**Equus caballus THYN1 – Thymocyte nuclear protein 1**

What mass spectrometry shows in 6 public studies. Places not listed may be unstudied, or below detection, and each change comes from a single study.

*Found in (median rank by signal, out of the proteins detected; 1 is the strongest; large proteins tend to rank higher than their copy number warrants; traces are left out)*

endometrium	#510 of 2000 (1 study)
articular cartilage	#630 of 3000 (1 study)
superficial digital flexor tendon	#880 of 4600 (1 study)
common digital extensor tendon	#1100 of 3800 (1 study)
deep digital flexor tendon	#1300 of 3900 (1 study)
myofibroblasts	#1500 of 3200 (1 study)
left ventricle	#2000 of 4500 (1 study)
right ventricle	#2100 of 4600 (1 study)
right atrium	#2100 of 3900 (2 studies, 1900 to 2200)
left atrium	#2000 of 3800 (2 studies, 2000 to 2100)